Title: HEXO3 (Beta-hexosaminidase 3) in Arabidopsis thaliana [Q8L7S6]

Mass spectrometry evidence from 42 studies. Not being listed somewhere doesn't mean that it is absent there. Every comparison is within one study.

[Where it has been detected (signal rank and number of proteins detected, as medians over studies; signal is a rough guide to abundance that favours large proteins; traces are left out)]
• seed	rank 610 of 7800 (1 study)
• root	rank 1200 of 5700 (6 studies, 840 to 1800)
• whole plant	rank 1300 of 4600 (5 studies, 720 to 3300)
• leaf	rank 1200 of 3200 (5 studies, 140 to 2400)
• rosette	rank 1500 of 4600 (2 studies, 1000 to 2000)
• dry seed	rank 1300 of 2800 (1 study)
• leaf epidermis	rank 1500 of 3700 (1 study)
• leaf epidermis (Arabidopsis thaliana with Fusarium graminearum)	rank 1500 of 3600 (1 study)
• mature pollen	rank 1600 of 3700 (1 study)
• seedling	rank 1800 of 4500 (10 studies, middle half 1600 to 1900)
• shoot	rank 1800 of 4400 (5 studies, 1000 to 2300)

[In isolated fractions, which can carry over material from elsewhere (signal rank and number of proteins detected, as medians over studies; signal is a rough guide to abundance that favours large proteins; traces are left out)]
• rosette, apoplast	rank 60 of 820 (1 study)
• leaf apoplast, apoplastic fluid	rank 160 of 1400 (2 studies, 65 to 250)
• leaf, cell wall	rank 240 of 2300 (1 study)
• leaf nuclei, nuclear extract	rank 200 of 1600 (1 study)
• inflorescence, nuclei-enriched extract	rank 380 of 3200 (1 study)
• leaf apoplast, apoplastic fluid (Arabidopsis thaliana with Albugo candida)	rank 300 of 2000 (1 study)
• leaf apoplast, apoplastic fluid (Arabidopsis thaliana with Albugo laibachii)	rank 350 of 2000 (1 study)
• seed, monosomes	rank 1300 of 6300 (1 study)
• seed, polysomes	rank 1300 of 5300 (1 study)

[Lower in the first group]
• pNHP1 line vs wild type [leaves of 28-day-old Arabidopsis thaliana plants]: 1.8-fold (n=3)
• pNHP2 line vs wild type [leaves of 28-day-old Arabidopsis thaliana plants]: 1.8-fold (n=3)
• cold acclimation vs non-acclimated [apoplastic cell wall-associated proteins extracted with CaCl2 from rosettes of Arabidopsis thaliana accession N14]: 1.8-fold (n=4)
• imbibed (48 h) vs after-ripened seeds, monosomal fraction [seeds of Arabidopsis thaliana accession Cvi-0]: 3.9-fold (n=3)
• Cvi-0 vs Col-0, imbibed seeds, monosomal fraction [seeds of Arabidopsis thaliana accession Cvi-0 vs seeds of Arabidopsis thaliana accession Col-0]: 2.4-fold (n=3)
• rof1 rof2 double mutant vs wild type, both at 22 °C [rof1 rof2 double mutant Arabidopsis thaliana seedlings vs wild-type Arabidopsis thaliana seedlings]: 2.2-fold (n=3)
• snap33-1 mutant vs wild type [12-day-old Arabidopsis thaliana seedlings]: 1.5-fold (n=3)
• var1-1 mutant vs wild type, under cold stress at 12 °C [whole Arabidopsis thaliana plants]: 1.9-fold (n=3)
• nitrogen starvation vs control with nitrogen [Arabidopsis thaliana Col-0 plants]: 9.4-fold (n=4)
• nitrogen starvation vs control with nitrogen, in atg5 knockout [Arabidopsis thaliana plants]: 33-fold (n=4)
• nitrogen starvation vs control with nitrogen, in atg8 nine-gene mutant [Arabidopsis thaliana plants]: 27-fold (n=4)

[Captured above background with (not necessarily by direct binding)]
• AtGRP7 RNA bait pull-down vs empty beads [AtGRP7 RNA-bait pull-downs from nuclear protein extract of Arabidopsis thaliana seedlings vs empty-bead pull-downs from nuclear protein extract of Arabidopsis thaliana seedlings]: 3.7-fold (n=4)
• pri-miR159a stem-loop RNA pull-down vs empty beads [streptavidin bead pull-downs of nucleoplasmic extracts from aerial parts of 14-day-old Arabidopsis thaliana Col-0 plants]: 3.4-fold (n=4)